**HTRA2 – Serine protease HTRA2, mitochondrial, Bos taurus**

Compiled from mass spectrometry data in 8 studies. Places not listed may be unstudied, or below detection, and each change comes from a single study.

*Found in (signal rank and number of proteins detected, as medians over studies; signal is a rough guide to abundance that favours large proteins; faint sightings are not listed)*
sperm — #470 of 1700 (3 studies, 180 to 680)
kidney — #1400 of 5200 (1 study)
granulosa cells — #1600 of 4100 (1 study)
embryo — #1100 of 1700 (1 study)
myoblasts — #2200 of 4800 (1 study)

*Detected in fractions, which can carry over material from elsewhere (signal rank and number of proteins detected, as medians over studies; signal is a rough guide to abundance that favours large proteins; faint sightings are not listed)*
ovarian medulla, decellularized extracellular matrix — #530 of 2200 (1 study)